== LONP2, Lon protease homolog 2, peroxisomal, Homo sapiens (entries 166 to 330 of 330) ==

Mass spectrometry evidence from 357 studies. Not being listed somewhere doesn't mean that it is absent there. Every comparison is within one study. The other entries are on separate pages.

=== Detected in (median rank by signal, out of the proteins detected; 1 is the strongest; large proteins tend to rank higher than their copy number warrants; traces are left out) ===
* urothelial cells  no. 4600 of 7500 (1 study)
* Calu-3 cells (Homo sapiens with Severe acute respiratory syndrome coronavirus 2)  no. 4600 of 7500 (2 studies, 4200 to 5000)
* cancer-associated fibroblasts  no. 4200 of 6400 (1 study)
* pancreatic neuroendocrine neoplasm  no. 4400 of 7000 (1 study)
* hepatic stellate cells  no. 4300 of 6400 (1 study)
* Hep3B2.1-7 cells  no. 4300 of 6600 (1 study)
* HMC3 cells  no. 4800 of 8100 (2 studies, 3900 to 5700)
* Huh7 cells (Homo sapiens with Severe acute respiratory syndrome coronavirus 2)  no. 4700 of 7600 (1 study)
* NCI-H292 cells  no. 4100 of 6000 (1 study)
* glioma stem cells  no. 5000 of 8500 (2 studies, 4000 to 5900)
* SNU-423 cells  no. 4400 of 6600 (1 study)
* cardiac endothelial cells  no. 4900 of 8400 (1 study)
* Caco-2 cells  no. 4600 of 7100 (2 studies, 4100 to 5000)
* HT-29 cells  no. 5000 of 8300 (4 studies, 4000 to 5800)
* kidney endothelial cells  no. 5000 of 8500 (1 study)
* cholangiocytes  no. 4700 of 7500 (1 study)
* jejunal mucosa  no. 4400 of 6400 (1 study)
* OVCAR-3 cells  no. 5100 of 8700 (2 studies, 4200 to 6000)
* prefrontal cortex  no. 5100 of 8500 (1 study)
* trophectoderm-like cells  no. 5100 of 8600 (1 study)
* HUVEC  no. 5300 of 8900 (2 studies, 5200 to 5300)
* HaCaT cells  no. 5100 of 8400 (3 studies, 3100 to 5300)
* SW480 cells  no. 5100 of 8200 (4 studies, 3300 to 5600)
* induced pluripotent stem cells  no. 5000 of 7900 (6 studies, 3500 to 6600)
* SK-MEL-2 cells  no. 4600 of 6600 (1 study)
* cancer cell lines  no. 4700 of 6900 (2 studies, 4500 to 5000)
* HFFF2 cells  no. 4600 of 6700 (1 study)
* CD34+ hematopoietic stem/progenitor cells  no. 4700 of 7000 (1 study)
* cerebral organoids  no. 4800 of 7200 (4 studies, 3100 to 5100)
* iPSC-derived dopaminergic neurons  no. 5300 of 8800 (1 study)
* 293T cells  no. 5000 of 7600 (1 study)
* T-REx-293 cells  no. 5400 of 8900 (1 study)
* A375 cells  no. 5200 of 8000 (4 studies, 3500 to 5700)
* WM239A cells  no. 4900 of 7100 (1 study)
* 293T cells (Homo sapiens with Severe acute respiratory syndrome coronavirus 2)  no. 5000 of 7600 (1 study)
* skin fibroblasts  no. 5000 of 7300 (2 studies, 3800 to 6200)
* Caco-2 cells (Homo sapiens with Severe acute respiratory syndrome coronavirus 2)  no. 5000 of 7400 (1 study)
* induced neurons  no. 5100 of 7600 (3 studies, 2700 to 5700)
* cultured cancer cells  no. 5400 of 8300 (1 study)
* SEM cells  no. 5400 of 8100 (1 study)
* NCI-H2030 cells  no. 5400 of 7900 (1 study)
* iPSC-derived astrocytes (Homo sapiens with JC polyomavirus)  no. 5200 of 7600 (1 study)
* ovarian tumor  no. 5700 of 8900 (1 study)
* SNU-C5 cells (Homo sapiens with Escherichia coli)  no. 5900 of 9100 (1 study)
* SNU-C5 cells  no. 5500 of 8000 (1 study)
* lung  no. 6200 of 9800 (2 studies, 5800 to 6700)

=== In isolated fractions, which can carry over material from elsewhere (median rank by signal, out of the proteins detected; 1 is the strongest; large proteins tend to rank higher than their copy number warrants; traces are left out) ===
* retinal pigment epithelium, mitochondria-enriched fraction  no. 880 of 4100 (1 study)
* K562 cells, mitochondria  no. 780 of 3100 (1 study)
* angular gyrus, sarkosyl-insoluble fraction  no. 1300 of 7500 (1 study)
* PC-3 cells, membranes  no. 1000 of 4600 (1 study)
* HEK293T cells, REEP5-positive ER membrane vesicles  no. 970 of 3700 (1 study)

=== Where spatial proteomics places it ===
* peroxisome  U2OS cells, Flp-In 293 cells, MRC-5 cells, fibroblasts, HEK293 cells, THP-1 cells, iNeurons

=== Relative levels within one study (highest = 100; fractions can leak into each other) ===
* HCC70 cells 100, HCC1954 cells 93, SK-BR-3 cells 78, HCC1937 cells 70, down to MCF7 cells 46
* BT-20 cells 100, HCC1419 cells 34, SUM149PT cells 31, HCC38 cells 31, down to MDA-MB-157 cells 19
* HCC2157 cells 100, MDA-MB-468 cells 85, SUM185PE cells 85, MDA-MB-453 cells 81, down to BT-549 cells 57
* hepatocytes 100, Kupffer cells 5, hepatic stellate cells 3, liver sinusoidal endothelial cells 1
* RKO cells 100, HT-29 cells 41, induced pluripotent stem cells 35
* TT cells 100, KYSE-270 cells 35, SU.86.86 cells 32, COR-L24 cells 13
* HepG2 cells 100, PLC/PRF/5 cells 44, HuH-6 cells 41, SNU-387 cells 41, down to HuH-1 cells 12
* HepG2 cells 100, PLC/PRF/5 cells 44, Huh-6 cells 41, SNU-387 cells 41, down to HuH-1 cells 12
* fractions of HEK293T cells: REEP5-positive ER membrane vesicles 100, microsomes 43, whole 17
* fractions of HEK293T cells: SEC61b-positive ER membrane vesicles 100, microsomes 61, whole 28

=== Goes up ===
* A922500 (DGAT1 inhibitor, 72 h) vs untreated [human A375 melanoma cells]: 3.4-fold (n=3)
* riboflavin-deficient vs 1 µM riboflavin medium, 144 h [human A375 melanoma cells]: 1.6-fold (n=5)
* EBV infection (2 days) vs uninfected [primary B cells isolated from human peripheral blood and cultured]: 2.1-fold (n=3)
* EBV infection (4 days) vs uninfected [primary B cells isolated from human peripheral blood and cultured]: 1.9-fold (n=3)
* EBV infection (7 days) vs uninfected [primary B cells isolated from human peripheral blood and cultured]: 2-fold (n=3)
* EBV infection (14 days) vs uninfected [primary B cells isolated from human peripheral blood and cultured]: 2.1-fold (n=3)
* triple-negative breast tumor vs matched adjacent non-tumor tissue [surgically resected breast tissue from patients with triple-negative breast cancer]: 2.5-fold (n=9)
* cortical organoids (IDMA medium) vs undifferentiated iPSCs [10-week cortical organoids differentiated from human induced pluripotent stem cells vs human induced pluripotent stem cells (UCLiOO017-A-1 line)]: 3-fold (n=3)
* cortical organoids (BrainPhys medium) vs undifferentiated iPSCs [10-week cortical organoids differentiated from human induced pluripotent stem cells vs human induced pluripotent stem cells (UCLiOO017-A-1 line)]: 3.5-fold (n=3)
* STM METTL3 inhibitor vs DMSO [cultured human cells]: 1.3-fold (n=4)
* ATP5F1B knockout vs wild type [human HEK293 cells]: 1.6-fold (n=3)
* chronic heat stress 39 °C for 1 day vs 37 °C, wild type [human HEK293T cells]: 1.8-fold (n=3)
* chronic heat stress 39 °C for 4 days vs 37 °C, wild type [human HEK293T cells]: 2-fold (n=3)
* MG132 (from 2 h after infection) vs no MG132, in vaccinia virus infection at 12 h [human HFFF-TERT fibroblasts]: 1.9-fold (n=3)
* 8 uM Bortezomib (4 h) vs untreated, proliferative cells [human IMR90 lung fibroblasts]: 2-fold (n=4)
* 8 uM Bortezomib (4 h) vs untreated, senescent cells [human IMR90 lung fibroblasts]: 2-fold (n=4)
* induced hepatocytes vs iPSCs, both control [induced hepatocytes differentiated from human iPSCs in culture vs human induced pluripotent stem cells]: 2.1-fold (n=5)
* Ngn2-induced neurons (18 days) vs hiPSCs [human hiPSC-derived Ngn2-induced neurons vs human hiPSCs]: 9.9-fold (n=2)
* day 4 of differentiation vs day 0 iPSCs [human Ff-I01 iPSCs differentiated into hepatocyte-like cells in 2D culture]: 2-fold (n=2)
* day 7 of differentiation vs day 0 iPSCs [human Ff-I01 iPSCs differentiated into hepatocyte-like cells in 2D culture]: 2.3-fold (n=3)
* day 17 of differentiation vs day 0 iPSCs [human Ff-I01 iPSCs differentiated into hepatocyte-like cells in 2D culture]: 2.2-fold (n=2)
* day 21 of differentiation vs day 0 iPSCs [human Ff-I01 iPSCs differentiated into hepatocyte-like cells in 2D culture]: 1.7-fold (n=3)
* pitavastatin plus GGPP vs pitavastatin alone, in BRAF-inhibitor resistant cells [human K029A melanoma cells]: 1.3-fold (n=3)
* differentiation day 4 (96 h) vs proliferating myoblasts (day -1) [immortalized human KM155C25 skeletal muscle satellite cells]: 1.3-fold (n=3)
* LNCaP prostate cancer cells vs benign RWPE-1 cells, both in MEM [human LNCaP prostate cancer cells vs human RWPE-1 benign prostate epithelial cells]: 2.6-fold (n=3)
* 10 nM R1881 vs ethanol vehicle [human LNCaP cells grown in charcoal-stripped serum medium]: 1.5-fold (n=3)
* compound T (48 h) vs DMSO [human LNCaP cells]: 1.8-fold (n=3)
* CL1-5 cell line vs CL1-0 cell line [membrane proteins from human lung adenocarcinoma cell lines]: 4-fold (n=3)
* CDS2 knockout vs control sgRNA [human NCI-H2030 lung cancer cells]: 1.5-fold (n=4)
* sotorasib (5 days) vs DMSO [human pancreatic ductal adenocarcinoma cells]: 1.6-fold (n=3)
* day 18 vs day 0 of neuronal induction, 2D culture [human ReNcell neural stem cells differentiated into neurons]: 1.8-fold (n=2)
* enlarged cells vs contact-inhibited cells, both in palbociclib for 6 days [human RPE1 cells arrested in G1 with palbociclib]: 1.6-fold (n=3)
* retinoic acid (7 days) vs vehicle [human SH-SY5Y neuroblastoma cells]: 1.6-fold (n=3)
* retinoic acid in 10% FBS for 6 days vs undifferentiated [human SH-SY5Y neuroblastoma cells]: 2.1-fold (n=3)
* 2-bromopalmitate vs DMSO vehicle [PMA-differentiated human THP-1 macrophages stimulated with LPS and IFNγ for 3 h]: 1.7-fold (n=3)
* PMA-differentiated M0 macrophages vs undifferentiated THP-1 monocytes [PMA-differentiated human THP-1 macrophages vs human THP-1 cells]: 2.2-fold (n=3)
* 1 nM R1881 for 28 h vs DMSO [human VCaP prostate cancer cells after 2 days in hormone-deprived medium]: 1.7-fold (n=3)

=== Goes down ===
* PTGES3 CRISPRi knockdown vs control sgRNA [human 22Rv1 prostate cancer cells expressing CRISPRi]: 3.3-fold (n=3)
* thalidomide-degrader-resistant vs parental [human A1847 ovarian cancer cells]: 2.1-fold (n=4)
* CR-1-31-B (10 nM, 36 h) vs DMSO [human A375 melanoma cells]: 1.5-fold (n=4)
* influenza A virus infection (18 h) vs mock [human A549 cells]: 1.7-fold (n=3)
* SARS-CoV-2 infection (24 h) vs uninfected [human A549-ACE2 cells]: 1.7-fold (n=2)
* 6 h after induction vs uninduced, both DMSO vehicle [chromatin fraction of human BLaER1 cells]: quantified only in 0 h DMSO (n=3)
* 3D culture vs 2D culture [human C3A hepatocellular carcinoma cells]: 1.8-fold (n=3)
* SARS-CoV-2 infection (24 h) vs mock [human Calu-3 cells]: 1.3-fold (n=3)
* covalent PIN1 inhibitor CL41 vs DMSO [cultured human cells]: 1.4-fold (n=2)
* Torin vs DMSO [cultured human cells (FamC set)]: 1.4-fold (n=4)
* orthochromatic stage vs polychromatophilic stage [FACS-sorted erythroid cells from in vitro differentiation of human CD34+ hematopoietic stem and progenitor cells]: 1.9-fold (n=4)
* MRPS27 knockout vs wild type [human HEK293 cells]: 1.5-fold (n=4)
* MG132 vs untreated, in wild type [mitochondria isolated from human HEK293 cells]: 1.9-fold (n=3)
* BI03058451 (1 µM, 24 h) vs DMSO [human HEK293 cells]: 1.4-fold (n=3)
* cycloheximide (100 µg/ml, 24 h) vs DMSO [human HEK293 cells]: 1.4-fold (n=3)
* CC-885 (1 µM, 24 h) vs DMSO [human HEK293 cells]: 1.3-fold (n=3)
* vaccinia virus 8 h vs 18 h mock [human HFFF-TERT fibroblasts]: 1.5-fold (n=3)
* vaccinia virus 12 h vs 18 h mock [human HFFF-TERT fibroblasts]: 1.9-fold (n=3)
* vaccinia virus 18 h vs 18 h mock [human HFFF-TERT fibroblasts]: 2.1-fold (n=3)
* MVA infection (4 h) vs mock-infected [human HFFF-TERT telomerase-immortalised foreskin fibroblasts]: 1.9-fold (n=2)
* MVA infection (8 h) vs mock-infected [human HFFF-TERT telomerase-immortalised foreskin fibroblasts]: 2.4-fold (n=2)
* MVA infection (12 h) vs mock-infected [human HFFF-TERT telomerase-immortalised foreskin fibroblasts]: 3-fold (n=2)
* MVA infection (18 h) vs mock-infected [human HFFF-TERT telomerase-immortalised foreskin fibroblasts]: 3.4-fold (n=2)
* MVA infection with cytosine arabinoside (18 h) vs mock-infected [human HFFF-TERT telomerase-immortalised foreskin fibroblasts]: 2-fold (n=2)
* venetoclax-azacitidine resistant subline vs parental [human HL-60 acute myeloid leukemia cells]: 1.5-fold (n=4)
* narciclasine (24 h) vs DMSO [human HMC3 microglial cells]: 1.9-fold (n=3)
* dengue virus 2 infection vs mock, in empty-vector control cells [human Huh7.5 hepatoma cells transduced with lentivirus]: 2.6-fold (n=5)
* day 14 of neuronal differentiation vs undifferentiated iPSCs [human KOLF2.1J iPSCs differentiated into neurons in culture]: 1.6-fold (n=5)
* day 21 of neuronal differentiation vs undifferentiated iPSCs [human KOLF2.1J iPSCs differentiated into neurons in culture]: 1.6-fold (n=5)
* day 28 of neuronal differentiation vs undifferentiated iPSCs [human KOLF2.1J iPSCs differentiated into neurons in culture]: 1.6-fold (n=5)
* day 1 vs day 0 of doxycycline-induced NGN3 differentiation [human NGN3-inducible iPSC-derived neurons (NGN3m line) differentiated in culture]: quantified only in Day 0 (n=3)
* day 3 vs day 0 of doxycycline-induced NGN3 differentiation [human NGN3-inducible iPSC-derived neurons (NGN3m line) differentiated in culture]: quantified only in Day 0 (n=3)
* HSV-1 (MOI 0.1, 5 days) vs mock infection [human iPSC-derived (KOLF2.1J) neurons differentiated for 21 days]: 1.9-fold (n=3)
* HSV-1 (MOI 1, 5 days) vs mock infection [human iPSC-derived (KOLF2.1J) neurons differentiated for 21 days]: 2.4-fold (n=3)
* basal-out suspension culture vs Matrigel culture, both in differentiation medium for 6 days [human jejunal enteroids derived from adult stem cells]: 1.9-fold (n=4)
* chronic BRAF-inhibitor resistant vs parental, both DMSO-treated [human K029A melanoma cells]: 1.5-fold (n=3)
* differentiation day 1 (24 h) vs proliferating myoblasts (day -1) [immortalized human KM155C25 skeletal muscle satellite cells]: 1.5-fold (n=3)
* lymphocyte-rich hepatocellular carcinoma vs adjacent normal tissue [formalin-fixed paraffin-embedded liver tissue from patients with hepatocellular carcinoma]: 2.1-fold (n=13)
* TGF-β1 (10 days) vs untreated [human MCF10A cells]: 1.4-fold (n=2)
* co-culture with neural progenitor cells vs spheroids alone [human MCF-7 breast cancer cells FACS-sorted from 3D spheroids]: 1.3-fold (n=4)
* tamoxifen-resistant (TAMR) vs parental, both serum-starved and unstimulated [human MCF7 breast cancer cells]: 1.7-fold (n=3)
* E14 (1 µM, 18 h) vs DMSO [human MM.1S multiple myeloma cells]: 2-fold (n=4)
* doxycycline-induced CDS2 knockout vs DMSO vehicle [human OMM2.5 uveal melanoma cells expressing Cas9 with a doxycycline-inducible CDS2 sgRNA]: 1.4-fold (n=3)
* 5 uM brequinar (7 days) vs DMSO [human PaTu-8902 pancreatic cancer cells]: 1.3-fold (n=3)
* STAU1 knockdown vs control [human RD embryonal rhabdomyosarcoma cells]: 1.8-fold (n=3)
* 10 µM TBBPA vs DMSO (8 days) [in vitro differentiated human SGBS adipocytes]: 1.5-fold (n=4)
* 10 µM ALGERNON (72 h) vs untreated [human U251 glioblastoma cells]: 1.7-fold (n=3)

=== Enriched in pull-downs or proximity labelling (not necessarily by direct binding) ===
* GFP-FIP200 pull-down vs GFP alone, complete medium [GFP-Trap pull-downs from doxycycline-induced human Flp-In T-REx 293 cells]: 9.9-fold (n=3)
* GFP-FIP200 pull-down vs GFP alone, EBSS starvation for 2 h [GFP-Trap pull-downs from doxycycline-induced human Flp-In T-REx 293 cells]: 8.6-fold (n=3)
* GFP-NRBP1 pull-down vs wild-type cells (no GFP), both treated with 0.5 M sorbitol for 30 min [anti-GFP pull-downs from human HEK293 cells]: quantified only in GFP-NRBP1 sorbitol (n=5, technical repeats)
* Halo-SAP25 del110-119 pull-down vs Halo alone [Halo-tag affinity purifications from transiently transfected human 293T cells]: quantified only in SAP25 del110-119 (n=3)
* Halo-SAP25 del21-40 pull-down vs Halo alone [Halo-tag affinity purifications from transiently transfected human 293T cells]: quantified only in SAP25 del21-40 (n=3)
* GFP-PRICKLE1 pull-down vs GFP alone [anti-GFP pull-downs from human MDA-MB-231 breast cancer cells stably expressing GFP or GFP-PRICKLE1]: quantified only in GFP-PRICKLE1 (n=2)
* StcE E447D pull-down vs unenriched lysate [StcE E447D mucin pull-downs from human SK-BR-3 breast cancer cell lysate vs human SK-BR-3 breast cancer cell lysate]: 13-fold (n=3)

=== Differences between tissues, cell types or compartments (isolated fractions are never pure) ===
* late vs early endosomes, infected without amphotericin B [Homo sapiens A549 cells]: 2.3-fold lower (n=3)
* fibroblasts vs iPSCs [Homo sapiens]: 1.4-fold higher (n=3)
* foreskin fibroblasts vs H9 embryonic stem cells [Homo sapiens]: 1.5-fold higher (n=3)
* foreskin fibroblasts vs HS980 embryonic stem cells [Homo sapiens]: 1.5-fold higher (n=3)
* HCT116 vs HCT15 cells, both with BSA vehicle [Homo sapiens]: 1.9-fold lower (n=6)
* microsomes vs cell lysate [human HEK293T cells expressing cleavable epitope-tagged REEP5]: 2.5-fold higher (n=3)
* microsomes vs cell lysate [human HEK293T cells expressing cleavable epitope-tagged SEC61b]: 1.9-fold higher (n=3)
* hepatic stellate cells vs hepatocytes [Homo sapiens]: 21-fold lower (n=3)
* HepG2 cells vs PH5CH hepatocytes [Homo sapiens]: 2.8-fold higher (n=3)
* liver sinusoidal endothelial cells vs hepatocytes [Homo sapiens]: 110-fold lower (n=3)
* MoVes vs small EVs [extracellular vesicles from human MDA-MB-231 breast cancer cells]: quantified only in MoVes (n=3)
* RKO cells vs iPSCs [Homo sapiens]: 2.8-fold higher (n=3)